A0A804M720 Mevalonate kinase, Zea mays

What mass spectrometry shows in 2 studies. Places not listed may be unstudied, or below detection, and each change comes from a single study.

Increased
  leaves of popcorn maize seedlings of the osmotic-tolerant inbred line 1824-2 | PEG osmotic stress vs control in tolerant line | 2× (n=3)
  leaves of popcorn maize seedlings of the osmotic-sensitive inbred line 1877-3 | PEG osmotic stress vs control in sensitive line | quantified only in Sensitive PEG (n=3)

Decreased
  roots of popcorn inbred line L80 (low nitrogen use efficiency) at V6 stage | low nitrogen (10% N) vs high nitrogen (100% N) | quantified only in L80 high N (n=3)